## TGGT1_226000 – Putative ATP synthase in Toxoplasma gondii

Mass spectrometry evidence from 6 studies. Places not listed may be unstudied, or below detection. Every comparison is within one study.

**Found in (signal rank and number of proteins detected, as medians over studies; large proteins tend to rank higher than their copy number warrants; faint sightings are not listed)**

• tachyzoites; no. 680 of 4400 (3 studies, 340 to 820)
• cultured cells; no. 970 of 2600 (1 study)

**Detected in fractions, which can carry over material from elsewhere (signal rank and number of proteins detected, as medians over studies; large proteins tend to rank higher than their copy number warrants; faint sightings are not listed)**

• tachyzoites, cytoskeleton; no. 240 of 980 (1 study)

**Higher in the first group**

• Toxoplasma gondii infection vs uninfected — cultured human cells — quantified only in infected (n=6)